**Liver proteome of female cis-Apc/Smad4 intestinal-cancer mice versus wild-type littermates [1-295 of 590]**

Female cis-Apc+/Δ716 Smad4+/- mice develop invasive intestinal carcinomas and cachexia. Their livers were compared with those of female wild-type littermates. The tumours are in the intestine, so the changes in the liver reflect the systemic effects of the disease.

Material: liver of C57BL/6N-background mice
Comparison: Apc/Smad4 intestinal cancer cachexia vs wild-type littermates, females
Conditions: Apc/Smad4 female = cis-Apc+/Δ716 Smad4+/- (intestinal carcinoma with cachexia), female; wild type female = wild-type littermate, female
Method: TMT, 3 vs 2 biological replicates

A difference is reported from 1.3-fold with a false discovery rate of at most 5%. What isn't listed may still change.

Of 2565 proteins compared, 238 were higher and 352 lower in “Apc/Smad4 female” than in “wild type female”.

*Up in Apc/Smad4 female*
Metallothionein-1 (Mt1) [P02802]: 5.3-fold, 3/3 agree; RNA demethylase ALKBH5 (Alkbh5) [Q3TSG4]: 3.5-fold, 3/3 agree; RNA-binding protein 3 (Rbm3) [O89086]: 3.4-fold, 3/3 agree; Sulfotransferase 1E1 (Sult1e1) [P49891]: 3.2-fold, 3/3 agree; Fatty acid-binding protein 5 (Fabp5) [Q05816]: 2.8-fold, 3/3 agree; Protein S100-A9 (S100a9) [P31725]: 2.7-fold, 3/3 agree; Serine protease inhibitor A3M (Serpina3m) [Q03734]: 2.7-fold, 3/3 agree; Protein-glutamine gamma-glutamyltransferase 2 (Tgm2) [P21981]: 2.7-fold, 3/3 agree; Serum amyloid A-2 protein (Saa2) [P05367]: 2.6-fold, 3/3 agree; Cold-inducible RNA-binding protein (Cirbp) [P60824]: 2.6-fold, 3/3 agree; Metallothionein-2 (Mt2) [P02798]: 2.6-fold, 3/3 agree; Haptoglobin (Hp) [Q61646]: 2.5-fold, 3/3 agree.
Serine protease inhibitor A3N (Serpina3n) [Q91WP6]: 2.4-fold, 3/3 agree; Fatty acid-binding protein, adipocyte (Fabp4) [P04117]: 2.4-fold, 3/3 agree; Retinol-binding protein 1 (Rbp1) [Q00915]: 2.3-fold, 3/3 agree; Transferrin receptor protein 1 (Tfrc) [Q62351]: 2.2-fold, 3/3 agree; 2-Hydroxyacid oxidase 1 (Hao1) [Q9WU19]: 2.2-fold, 3/3 agree; L-lactate dehydrogenase A chain (Ldha) [P06151]: 2.2-fold, 3/3 agree; Tyrosine aminotransferase (Tat) [Q8QZR1]: 2.1-fold, 3/3 agree; Cysteine dioxygenase type 1 (Cdo1) [P60334]: 2.1-fold, 3/3 agree; Apolipoprotein A-IV (Apoa4) [P06728]: 2.1-fold, 3/3 agree; Alpha-1-acid glycoprotein 1 (Orm1) [Q60590]: 2.1-fold, 3/3 agree; Epiplakin (Eppk1) [Q8R0W0]: 2.1-fold, 3/3 agree; Protein mono-ADP-ribosyltransferase PARP3 (Parp3) [Q3ULW8]: 2.1-fold, 3/3 agree.
Heparan-alpha-glucosaminide N-acetyltransferase (Hgsnat) [Q3UDW8]: 2-fold, 3/3 agree; Isopentenyl-diphosphate Delta-isomerase 1 (Idi1) [P58044]: 2-fold, 3/3 agree; Steroid 17-alpha-hydroxylase/17,20 lyase (Cyp17a1) [P27786]: 2-fold, 3/3 agree; ATP synthase mitochondrial F1 complex assembly factor 2 (Atpaf2) [Q91YY4]: 2-fold, 3/3 agree; Fibrinogen gamma chain (Fgg) [Q8VCM7]: 1.9-fold, 3/3 agree; CD302 antigen (Cd302) [Q9DCG2]: 1.9-fold, 3/3 agree; Activating signal cointegrator 1 complex subunit 3 (Ascc3) [E9PZJ8]: 1.9-fold, 3/3 agree; Trimeric intracellular cation channel type B (Tmem38b) [Q9DAV9]: 1.9-fold, 3/3 agree; Alpha-hemoglobin-stabilizing protein (Ahsp) [Q9CY02]: 1.9-fold, 3/3 agree; Pyruvate kinase PKM (Pkm) [P52480]: 1.9-fold, 3/3 agree; Glucose-6-phosphate isomerase (Gpi) [P06745]: 1.9-fold, 3/3 agree; Farnesyl pyrophosphate synthase (Fdps) [Q920E5]: 1.9-fold, 3/3 agree.
Fibrinogen beta chain (Fgb) [Q8K0E8]: 1.9-fold, 3/3 agree; Histone H1.5 (H1-5) [P43276]: 1.8-fold, 3/3 agree; Myb-binding protein 1A (Mybbp1a) [Q7TPV4]: 1.8-fold, 3/3 agree; Fructose-bisphosphate aldolase A (Aldoa) [P05064]: 1.8-fold, 3/3 agree; 2-oxo-4-hydroxy-4-carboxy-5-ureidoimidazoline decarboxylase (Urad) [Q283N4]: 1.8-fold, 3/3 agree; Neutrophil gelatinase-associated lipocalin (Lcn2) [P11672]: 1.8-fold, 3/3 agree; Serum amyloid A-1 protein (Saa1) [P05366]: 1.8-fold, 3/3 agree; Metalloreductase STEAP4 (Steap4) [Q923B6]: 1.8-fold, 3/3 agree; Protein SON (Son) [Q9QX47]: 1.8-fold, 3/3 agree; Conserved oligomeric Golgi complex subunit 6 (Cog6) [Q8R3I3]: 1.7-fold, 3/3 agree; Arginase-1 (Arg1) [Q61176]: 1.7-fold, 3/3 agree; Nuclear pore complex protein Nup98-Nup96 (Nup98) [Q6PFD9]: 1.7-fold, 3/3 agree.
RNA-binding protein 15 (Rbm15) [Q0VBL3]: 1.7-fold, 3/3 agree; Adapter Sh3bgrl (Sh3bgrl) [Q9JJU8]: 1.7-fold, 3/3 agree; 7-dehydrocholesterol reductase (Dhcr7) [O88455]: 1.7-fold, 3/3 agree; Oligosaccharyltransferase complex subunit OSTC (Ostc) [Q78XF5]: 1.7-fold, 3/3 agree; COMM domain-containing protein 2 (Commd2) [Q8BXC6]: 1.7-fold, 3/3 agree; RNA-binding protein FUS (Fus) [P56959]: 1.7-fold, 3/3 agree; Alpha-1-antitrypsin 1-5 (Serpina1e) [Q00898]: 1.7-fold, 3/3 agree; Neutrophilic granule protein (Ngp) [O08692]: 1.7-fold, 3/3 agree; Ribosomal protein eL22-like 1 (Rpl22l1) [Q9D7S7]: 1.7-fold, 3/3 agree; Serine/arginine repetitive matrix protein 1 (Srrm1) [Q52KI8]: 1.7-fold, 3/3 agree; Zinc finger RNA-binding protein (Zfr) [O88532]: 1.6-fold, 3/3 agree; Procathepsin L (Ctsl) [P06797]: 1.6-fold, 3/3 agree.
Nucleosome assembly protein 1-like 1 (Nap1l1) [P28656]: 1.6-fold, 3/3 agree; CLIP-associating protein 2 (Clasp2) [Q8BRT1]: 1.6-fold, 3/3 agree; Protein S100-A11 (S100a11) [P50543]: 1.6-fold, 3/3 agree; Phosphoglycerate kinase 2 (Pgk2) [P09041]: 1.6-fold, 3/3 agree; Cathepsin Z (Ctsz) [Q9WUU7]: 1.6-fold, 3/3 agree; Cytosolic purine 5'-nucleotidase (Nt5c2) [Q3V1L4]: 1.6-fold, 3/3 agree; Triosephosphate isomerase (Tpi1) [P17751]: 1.6-fold, 3/3 agree; Methanethiol oxidase (Selenbp1) [P17563]: 1.6-fold, 3/3 agree; Lysosomal Pro-X carboxypeptidase (Prcp) [Q7TMR0]: 1.6-fold, 3/3 agree; Metal cation symporter ZIP14 (Slc39a14) [Q75N73]: 1.6-fold, 3/3 agree; Reticulophagy regulator 3 (Retreg3) [Q9CQV4]: 1.6-fold, 3/3 agree; Stabilin-2 (Stab2) [Q8R4U0]: 1.6-fold, 3/3 agree.
Tapasin-related protein (Tapbpl) [Q8VD31]: 1.6-fold, 3/3 agree; X-ray repair cross-complementing protein 6 (Xrcc6) [P23475]: 1.6-fold, 3/3 agree; ADP/ATP translocase 1 (Slc25a4) [P48962]: 1.6-fold, 3/3 agree; Endothelial cell-selective adhesion molecule (Esam) [Q925F2]: 1.6-fold, 3/3 agree; Inositol-3-phosphate synthase 1 (Isyna1) [Q9JHU9]: 1.6-fold, 3/3 agree; Methylsterol monooxygenase 1 (Msmo1) [Q9CRA4]: 1.6-fold, 3/3 agree; Ecotropic viral integration site 5 protein (Evi5) [P97366]: 1.6-fold, 3/3 agree; Sterol O-acyltransferase 2 (Soat2) [O88908]: 1.6-fold, 3/3 agree; Lysosomal protective protein (Ctsa) [P16675]: 1.5-fold, 3/3 agree; Hemopexin (Hpx) [Q91X72]: 1.5-fold, 3/3 agree; Legumain (Lgmn) [O89017]: 1.5-fold, 3/3 agree; Interferon-induced transmembrane protein 2 (Ifitm2) [Q99J93]: 1.5-fold, 3/3 agree.
NmrA-like family domain-containing protein 1 (Nmral1) [Q8K2T1]: 1.5-fold, 3/3 agree; Destrin (Dstn) [Q9R0P5]: 1.5-fold, 3/3 agree; Phosphatidylinositol-binding clathrin assembly protein (Picalm) [Q7M6Y3]: 1.5-fold, 3/3 agree; Transgelin-2 (Tagln2) [Q9WVA4]: 1.5-fold, 3/3 agree; Alpha-2-macroglobulin-P (A2m) [Q6GQT1]: 1.5-fold, 3/3 agree; Coronin-1A (Coro1a) [O89053]: 1.5-fold, 3/3 agree; Collagen alpha-1(IV) chain (Col4a1) [P02463]: 1.5-fold, 3/3 agree; Glutamine--fructose-6-phosphate aminotransferase [isomerizing] 1 (Gfpt1) [P47856]: 1.5-fold, 3/3 agree; Rap guanine nucleotide exchange factor 4 (Rapgef4) [Q9EQZ6]: 1.5-fold, 3/3 agree; Signal peptidase complex subunit 1 (Spcs1) [Q9D958]: 1.5-fold, 3/3 agree; Histone H1.1 (H1-1) [P43275]: 1.5-fold, 3/3 agree; Paraspeckle component 1 (Pspc1) [Q8R326]: 1.5-fold, 3/3 agree.
Coactosin-like protein (Cotl1) [Q9CQI6]: 1.5-fold, 3/3 agree; Nucleolin (Ncl) [P09405]: 1.5-fold, 3/3 agree; Keratin, type II cytoskeletal 8 (Krt8) [P11679]: 1.5-fold, 3/3 agree; Copper chaperone for superoxide dismutase (Ccs) [Q9WU84]: 1.5-fold, 3/3 agree; Eukaryotic translation initiation factor 1A, X-chromosomal (Eif1ax) [Q8BMJ3]: 1.5-fold, 3/3 agree; Phosphoglycerate kinase 1 (Pgk1) [P09411]: 1.5-fold, 3/3 agree; TBC1 domain family member 8B (Tbc1d8b) [A3KGB4]: 1.5-fold, 3/3 agree; Heme oxygenase 1 (Hmox1) [P14901]: 1.5-fold, 3/3 agree; Annexin A1 (Anxa1) [P10107]: 1.5-fold, 3/3 agree; Thrombospondin-1 (Thbs1) [P35441]: 1.5-fold, 3/3 agree; Mesencephalic astrocyte-derived neurotrophic factor (Manf) [Q9CXI5]: 1.5-fold, 3/3 agree; Ceruloplasmin (Cp) [Q61147]: 1.5-fold, 3/3 agree.
Signal peptidase complex subunit 3 (Spcs3) [Q6ZWQ7]: 1.5-fold, 3/3 agree; Histone H1.2 (H1-2) [P15864]: 1.5-fold, 3/3 agree; Protein arginine N-methyltransferase 1 (Prmt1) [Q9JIF0]: 1.5-fold, 3/3 agree; Keratin, type I cytoskeletal 18 (Krt18) [P05784]: 1.5-fold, 3/3 agree; Acyl-coenzyme A amino acid N-acyltransferase 2 (Acnat2) [Q8BGG9]: 1.5-fold, 3/3 agree; Aminopeptidase N (Anpep) [P97449]: 1.5-fold, 3/3 agree; Rho GDP-dissociation inhibitor 2 (Arhgdib) [Q61599]: 1.5-fold, 3/3 agree; Hypoxanthine-guanine phosphoribosyltransferase (Hprt1) [P00493]: 1.4-fold, 3/3 agree; Serine/arginine-rich splicing factor 5 (Srsf5) [O35326]: 1.4-fold, 3/3 agree; Leucine-rich repeat-containing protein 40 (Lrrc40) [Q9CRC8]: 1.4-fold, 3/3 agree; Histone H3.2 (H3c2) [P84228]: 1.4-fold, 3/3 agree; Endoplasmic reticulum metallopeptidase 1 (Ermp1) [Q3UVK0]: 1.4-fold, 3/3 agree.
Scavenger receptor class B member 1 (Scarb1) [Q61009]: 1.4-fold, 3/3 agree; Peptidyl-prolyl cis-trans isomerase B (Ppib) [P24369]: 1.4-fold, 3/3 agree; Translocon-associated protein subunit alpha (Ssr1) [Q9CY50]: 1.4-fold, 3/3 agree; EPM2A-interacting protein 1 (Epm2aip1) [Q8VEH5]: 1.4-fold, 3/3 agree; WD repeat and FYVE domain-containing protein 1 (Wdfy1) [E9Q4P1]: 1.4-fold, 3/3 agree; Nicotinamide N-methyltransferase (Nnmt) [O55239]: 1.4-fold, 3/3 agree; Beta-glucuronidase (Gusb) [P12265]: 1.4-fold, 3/3 agree; Clathrin light chain B (Cltb) [Q6IRU5]: 1.4-fold, 3/3 agree; RNA-binding protein Raly (Raly) [Q64012]: 1.4-fold, 3/3 agree; Protein argonaute-2 (Ago2) [Q8CJG0]: 1.4-fold, 3/3 agree; Protein S100-A8 (S100a8) [P27005]: 1.4-fold, 3/3 agree; Adenosine kinase (Adk) [P55264]: 1.4-fold, 3/3 agree.
Reticulocalbin-2 (Rcn2) [Q8BP92]: 1.4-fold, 3/3 agree; Splicing factor U2AF 65 kDa subunit (U2af2) [P26369]: 1.4-fold, 3/3 agree; Coronin-1C (Coro1c) [Q9WUM4]: 1.4-fold, 3/3 agree; Mevalonate kinase (Mvk) [Q9R008]: 1.4-fold, 3/3 agree; Calreticulin (Calr) [P14211]: 1.4-fold, 3/3 agree; Coagulation factor X (F10) [O88947]: 1.4-fold, 3/3 agree; Dolichyl-diphosphooligosaccharide--protein glycosyltransferase subunit 1 (Rpn1) [Q91YQ5]: 1.4-fold, 3/3 agree; Fibrinogen alpha chain (Fga) [E9PV24]: 1.4-fold, 3/3 agree; Thyroid hormone receptor-associated protein 3 (Thrap3) [Q569Z6]: 1.4-fold, 3/3 agree; Heterogeneous nuclear ribonucleoprotein L-like (Hnrnpll) [Q921F4]: 1.4-fold, 3/3 agree; Protein disulfide-isomerase A6 (Pdia6) [Q922R8]: 1.4-fold, 3/3 agree; Autophagy-related protein 16-1 (Atg16l1) [Q8C0J2]: 1.4-fold, 3/3 agree.
Actin-binding LIM protein 1 (Ablim1) [Q8K4G5]: 1.4-fold, 3/3 agree; Histone H2B type 2-B (H2bc18) [Q64525]: 1.4-fold, 3/3 agree; Alpha-1-acid glycoprotein 2 (Orm2) [P07361]: 1.4-fold, 3/3 agree.

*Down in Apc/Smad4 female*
Major urinary protein 2 (Mup2) [P11589]: 9-fold, 3/3 agree; Cytochrome P450 2C55 (Cyp2c55) [Q9D816]: 4.8-fold, 3/3 agree; Cytochrome P450 4A10 (Cyp4a10) [O88833]: 4.5-fold, 3/3 agree; Major urinary protein 1 (Mup1) [P11588]: 4.4-fold, 3/3 agree; Carbonic anhydrase 3 (Ca3) [P16015]: 3.7-fold, 3/3 agree; Acyl-coenzyme A thioesterase 3 (Acot3) [Q9QYR7]: 3.6-fold, 3/3 agree; 15-hydroxyprostaglandin dehydrogenase [NAD(+)] (Hpgd) [Q8VCC1]: 3.5-fold, 3/3 agree; Glutathione S-transferase A2 (Gsta2) [P10648]: 3.1-fold, 3/3 agree; UDP-glucuronosyltransferase 2B17 (Ugt2b17) [P17717]: 3.1-fold, 3/3 agree; Cytochrome P450 2A5 (Cyp2a5) [P20852]: 3.1-fold, 3/3 agree; Cytochrome P450 2A4 (Cyp2a4) [P15392]: 3.1-fold, 3/3 agree; Cytochrome P450 2C37 (Cyp2c37) [P56654]: 3-fold, 3/3 agree; Solute carrier family 25 member 45 (Slc25a45) [Q8CFJ7]: 2.9-fold, 3/3 agree; Cytochrome P450 2C40 (Cyp2c40) [P56657]: 2.9-fold, 3/3 agree; Aldehyde dehydrogenase family 3 member A2 (Aldh3a2) [P47740]: 2.8-fold, 3/3 agree; Cytochrome P450 2C50 (Cyp2c50) [Q91X77]: 2.8-fold, 3/3 agree; Acyl-CoA 6-desaturase (Fads2) [Q9Z0R9]: 2.8-fold, 3/3 agree; Amine sulfotransferase (Sult3a1) [O35403]: 2.7-fold, 3/3 agree; Apolipoprotein C-I (Apoc1) [P34928]: 2.7-fold, 3/3 agree; Cytochrome P450 4A14 (Cyp4a14) [O35728]: 2.6-fold, 3/3 agree; Cytochrome P450 2E1 (Cyp2e1) [Q05421]: 2.6-fold, 3/3 agree; Cytochrome P450 7B1 (Cyp7b1) [Q60991]: 2.6-fold, 3/3 agree.
Aldehyde dehydrogenase 1A1 (Aldh1a1) [P24549]: 2.6-fold, 3/3 agree; Cytochrome P450 1A2 (Cyp1a2) [P00186]: 2.6-fold, 3/3 agree; Cytochrome P450 2C54 (Cyp2c54) [Q6XVG2]: 2.6-fold, 3/3 agree; 3-ketoacyl-CoA thiolase B, peroxisomal (Acaa1b) [Q8VCH0]: 2.5-fold, 3/3 agree; Leukocyte elastase inhibitor A (Serpinb1a) [Q9D154]: 2.5-fold, 3/3 agree; Cytochrome P450 2C44 (Cyp2c23) [E9Q5K4]: 2.5-fold, 3/3 agree; NADP-dependent malic enzyme (Me1) [P06801]: 2.4-fold, 3/3 agree; Indolethylamine N-methyltransferase (Inmt) [P40936]: 2.4-fold, 3/3 agree; Acyl-coenzyme A thioesterase 1 (Acot1) [O55137]: 2.4-fold, 3/3 agree; Ferritin heavy chain (Fth1) [P09528]: 2.4-fold, 3/3 agree; UDP-glucuronosyltransferase 3A1 (Ugt3a1) [Q3UP75]: 2.4-fold, 3/3 agree; Hemoglobin subunit alpha (Hba) [P01942]: 2.3-fold, 3/3 agree; N-acetyltransferase 8F1 (Nat8f1) [Q9JIZ0]: 2.3-fold, 3/3 agree; Solute carrier family 22 member 1 (Slc22a1) [O08966]: 2.3-fold, 3/3 agree; Peroxisomal coenzyme A diphosphatase NUDT7 (Nudt7) [Q99P30]: 2.3-fold, 3/3 agree; Ferritin light chain 1 (Ftl1) [P29391]: 2.3-fold, 3/3 agree; Hemoglobin subunit beta-1 (Hbb-b1) [P02088]: 2.3-fold, 3/3 agree; Carboxylesterase 3A (Ces3a) [Q63880]: 2.2-fold, 3/3 agree; Peroxisomal carnitine O-octanoyltransferase (Crot) [Q9DC50]: 2.2-fold, 3/3 agree; Carboxylesterase 1F (Ces1f) [Q91WU0]: 2.2-fold, 3/3 agree; Peroxisomal bifunctional enzyme (Ehhadh) [Q9DBM2]: 2.2-fold, 3/3 agree; Glutathione S-transferase A4 (Gsta4) [P24472]: 2.2-fold, 3/3 agree.
Transthyretin (Ttr) [P07309]: 2.2-fold, 3/3 agree; UDP-glucuronosyltransferase 1A9 (Ugt1a9) [Q62452]: 2.2-fold, 3/3 agree; Sulfotransferase 2A8 (Sult2a8) [Q8BGL3]: 2.2-fold, 3/3 agree; Carboxymethylenebutenolidase homolog (Cmbl) [Q8R1G2]: 2.1-fold, 3/3 agree; Antigen-presenting glycoprotein CD1d1 (Cd1d1) [P11609]: 2.1-fold, 3/3 agree; Sarcolemmal membrane-associated protein (Slmap) [Q3URD3]: 2.1-fold, 3/3 agree; Interferon-induced helicase C domain-containing protein 1 (Ifih1) [Q8R5F7]: 2.1-fold, 3/3 agree; Albumin (Alb) [P07724]: 2.1-fold, 3/3 agree; Long-chain-fatty-acid--CoA ligase 1 (Acsl1) [P41216]: 2-fold, 3/3 agree; Fatty acid-binding protein, intestinal (Fabp2) [P55050]: 2-fold, 3/3 agree; Carboxylesterase 1E (Ces1e) [Q64176]: 2-fold, 3/3 agree; Cytochrome P450 2B9 (Cyp2b9) [P12790]: 2-fold, 3/3 agree; ATP-citrate synthase (Acly) [Q91V92]: 2-fold, 3/3 agree; F-box only protein 22 (Fbxo22) [Q78JE5]: 2-fold, 3/3 agree; Trans-L-3-hydroxyproline dehydratase (L3hypdh) [Q9CXA2]: 1.9-fold, 3/3 agree; Epoxide hydrolase 1 (Ephx1) [Q9D379]: 1.9-fold, 3/3 agree; UDP-glucuronosyltransferase 2A3 (Ugt2a3) [Q8BWQ1]: 1.9-fold, 3/3 agree; Carboxylesterase 3B (Ces3b) [Q8VCU1]: 1.9-fold, 3/3 agree; Glycine N-acyltransferase-like protein Keg1 (Keg1) [Q9DCY0]: 1.9-fold, 3/3 agree; Flavin-containing monooxygenase 1 (Fmo1) [P50285]: 1.9-fold, 3/3 agree; Serine/threonine-protein phosphatase PP1-beta catalytic subunit (Ppp1cb) [P62141]: 1.9-fold, 3/3 agree; Carboxylesterase 1C (Ces1c) [P23953]: 1.9-fold, 3/3 agree.
2-iminobutanoate/2-iminopropanoate deaminase (Rida) [P52760]: 1.9-fold, 3/3 agree; Tetratricopeptide repeat protein 36 (Ttc36) [Q8VBW8]: 1.9-fold, 3/3 agree; Sorbitol dehydrogenase (Sord) [Q64442]: 1.9-fold, 3/3 agree; Peroxisomal acyl-coenzyme A oxidase 1 (Acox1) [Q9R0H0]: 1.9-fold, 3/3 agree; Major urinary protein 17 (Mup17) [B5X0G2]: 1.9-fold, 3/3 agree; 3-hydroxyisobutyrate dehydrogenase, mitochondrial (Hibadh) [Q99L13]: 1.8-fold, 3/3 agree; Estradiol 17 beta-dehydrogenase 5 (Akr1c6) [P70694]: 1.8-fold, 3/3 agree; 4-hydroxyphenylpyruvate dioxygenase (Hpd) [P49429]: 1.8-fold, 3/3 agree; Homogentisate 1,2-dioxygenase (Hgd) [O09173]: 1.8-fold, 3/3 agree; Alpha-1-antitrypsin 1-1 (Serpina1a) [P07758]: 1.8-fold, 3/3 agree; Polyadenylate-binding protein-interacting protein 1 (Paip1) [Q8VE62]: 1.8-fold, 3/3 agree; Glutathione peroxidase 1 (Gpx1) [P11352]: 1.8-fold, 3/3 agree; Cytochrome P450 4V2 (Cyp4v2) [Q9DBW0]: 1.8-fold, 3/3 agree; Flotillin-1 (Flot1) [O08917]: 1.8-fold, 3/3 agree; All-trans-retinol 13,14-reductase (Retsat) [Q64FW2]: 1.8-fold, 3/3 agree; Acyl-CoA synthetase short-chain family member 3, mitochondrial (Acss3) [Q14DH7]: 1.8-fold, 3/3 agree; Leukotriene-B4 omega-hydroxylase 3 (Cyp4f14) [Q9EP75]: 1.8-fold, 3/3 agree; Atypical kinase COQ8A, mitochondrial (Coq8a) [Q60936]: 1.8-fold, 3/3 agree; SAP domain-containing ribonucleoprotein (Sarnp) [Q9D1J3]: 1.8-fold, 3/3 agree; Bifunctional epoxide hydrolase 2 (Ephx2) [P34914]: 1.8-fold, 3/3 agree; Glutathione S-transferase A3 (Gsta3) [P30115]: 1.8-fold, 3/3 agree; Cysteine and histidine-rich domain-containing protein 1 (Chordc1) [Q9D1P4]: 1.7-fold, 3/3 agree.
Glutamate--cysteine ligase catalytic subunit (Gclc) [P97494]: 1.7-fold, 3/3 agree; Lon protease homolog 2, peroxisomal (Lonp2) [Q9DBN5]: 1.7-fold, 3/3 agree; SEC14-like protein 2 (Sec14l2) [Q99J08]: 1.7-fold, 3/3 agree; Ubiquitin conjugation factor E4 A (Ube4a) [E9Q735]: 1.7-fold, 3/3 agree; Catalase (Cat) [P24270]: 1.7-fold, 3/3 agree; Persulfide dioxygenase ETHE1, mitochondrial (Ethe1) [Q9DCM0]: 1.7-fold, 3/3 agree; Apolipoprotein E (Apoe) [P08226]: 1.7-fold, 3/3 agree; 4-aminobutyrate aminotransferase, mitochondrial (Abat) [P61922]: 1.7-fold, 3/3 agree; Lambda-crystallin homolog (Cryl1) [Q99KP3]: 1.7-fold, 3/3 agree; Interferon-inducible GTPase 1 (Iigp1) [Q9QZ85]: 1.7-fold, 3/3 agree; Heat shock protein beta-8 (Hspb8) [Q9JK92]: 1.7-fold, 3/3 agree; Estradiol 17-beta-dehydrogenase 11 (Hsd17b11) [Q9EQ06]: 1.7-fold, 3/3 agree; Phenylalanine-4-hydroxylase (Pah) [P16331]: 1.7-fold, 3/3 agree; Solute carrier organic anion transporter family member 1A1 (Slco1a1) [Q9QXZ6]: 1.7-fold, 3/3 agree; Ras-related protein Rab-5A (Rab5a) [Q9CQD1]: 1.7-fold, 3/3 agree; Ribosyldihydronicotinamide dehydrogenase [quinone] (Nqo2) [Q9JI75]: 1.7-fold, 3/3 agree; N(G),N(G)-dimethylarginine dimethylaminohydrolase 1 (Ddah1) [Q9CWS0]: 1.7-fold, 3/3 agree; Bifunctional 3'-phosphoadenosine 5'-phosphosulfate synthase 2 (Papss2) [O88428]: 1.7-fold, 3/3 agree; Heat shock protein HSP 90-beta (Hsp90ab1) [P11499]: 1.7-fold, 3/3 agree; Ornithine transcarbamylase, mitochondrial (Otc) [P11725]: 1.7-fold, 3/3 agree; ATP-binding cassette sub-family D member 3 (Abcd3) [P55096]: 1.7-fold, 3/3 agree; Regucalcin (Rgn) [Q64374]: 1.7-fold, 3/3 agree.
Receptor expression-enhancing protein 6 (Reep6) [Q9JM62]: 1.7-fold, 3/3 agree; N-acetyltransferase family 8 member 2 (Nat8f2) [Q8CHQ9]: 1.7-fold, 3/3 agree; Thiol S-methyltransferase TMT1B (Tmt1b) [Q9DD20]: 1.7-fold, 3/3 agree; Cytochrome P450 3A11 (Cyp3a11) [Q64459]: 1.7-fold, 3/3 agree; Solute carrier organic anion transporter family member 1B2 (Slco1b2) [Q9JJL3]: 1.7-fold, 3/3 agree; Glutathione S-transferase Mu 1 (Gstm1) [P10649]: 1.7-fold, 3/3 agree; 3 beta-hydroxysteroid dehydrogenase/Delta 5-->4-isomerase type 3 (Hsd3b3) [P26150]: 1.7-fold, 3/3 agree; Peptidyl-prolyl cis-trans isomerase FKBP4 (Fkbp4) [P30416]: 1.7-fold, 3/3 agree; Serum paraoxonase/arylesterase 1 (Pon1) [P52430]: 1.7-fold, 3/3 agree; Sister chromatid cohesion protein PDS5 homolog A (Pds5a) [Q6A026]: 1.7-fold, 3/3 agree; Ceramide synthase 2 (Cers2) [Q924Z4]: 1.7-fold, 3/3 agree; Monoglyceride lipase (Mgll) [O35678]: 1.7-fold, 3/3 agree; Glutathione S-transferase theta-1 (Gstt1) [Q64471]: 1.6-fold, 3/3 agree; Gephyrin (Gphn) [Q8BUV3]: 1.6-fold, 3/3 agree; Glucose-6-phosphatase catalytic subunit 1 (G6pc1) [P35576]: 1.6-fold, 3/3 agree; Cytochrome P450 2C29 (Cyp2c29) [Q64458]: 1.6-fold, 3/3 agree; Regulator of microtubule dynamics protein 2 (Rmdn2) [Q8BSE0]: 1.6-fold, 3/3 agree; Mannose-binding protein C (Mbl2) [P41317]: 1.6-fold, 3/3 agree; Membrane-associated progesterone receptor component 1 (Pgrmc1) [O55022]: 1.6-fold, 3/3 agree; Cytochrome P450 2J5 (Cyp2j5) [O54749]: 1.6-fold, 3/3 agree; Kynurenine/alpha-aminoadipate aminotransferase, mitochondrial (Aadat) [Q9WVM8]: 1.6-fold, 3/3 agree; Mitochondrial inner membrane protein OXA1L (Oxa1l) [Q8BGA9]: 1.6-fold, 3/3 agree.
Monocarboxylate transporter 10 (Slc16a10) [Q3U9N9]: 1.6-fold, 3/3 agree; D-beta-hydroxybutyrate dehydrogenase, mitochondrial (Bdh1) [Q80XN0]: 1.6-fold, 3/3 agree; Glutathione S-transferase theta-3 (Gstt3) [Q99L20]: 1.6-fold, 3/3 agree; Mitochondrial import inner membrane translocase subunit TIM50 (Timm50) [Q9D880]: 1.6-fold, 3/3 agree; Molybdenum cofactor sulfurase (Mocos) [Q14CH1]: 1.6-fold, 3/3 agree; Cystathionine gamma-lyase (Cth) [Q8VCN5]: 1.6-fold, 3/3 agree; Transmembrane protein 205 (Tmem205) [Q91XE8]: 1.6-fold, 3/3 agree; Isochorismatase domain-containing protein 2A (Isoc2a) [P85094]: 1.6-fold, 3/3 agree; Alpha-1-antitrypsin 1-2 (Serpina1b) [P22599]: 1.6-fold, 3/3 agree; C-1-tetrahydrofolate synthase, cytoplasmic (Mthfd1) [Q922D8]: 1.6-fold, 3/3 agree; Enoyl-CoA delta isomerase 1, mitochondrial (Eci1) [P42125]: 1.6-fold, 3/3 agree; Carbonic anhydrase 2 (Ca2) [P00920]: 1.6-fold, 3/3 agree; 2-amino-3-ketobutyrate coenzyme A ligase, mitochondrial (Gcat) [O88986]: 1.6-fold, 3/3 agree; Hepatic sodium/bile acid cotransporter (Slc10a1) [O08705]: 1.6-fold, 3/3 agree; Alanine--glyoxylate aminotransferase (Agxt) [O35423]: 1.6-fold, 3/3 agree; Arylacetamide deacetylase (Aadac) [Q99PG0]: 1.6-fold, 3/3 agree.

Metallothioneins and acute-phase proteins such as serum amyloid A-2, haptoglobin, alpha-1-acid glycoprotein 1 and Serpina3n rise, consistent with an inflammatory response in the liver. Many cytochromes P450 of the Cyp2a, Cyp2c and Cyp4a families fall.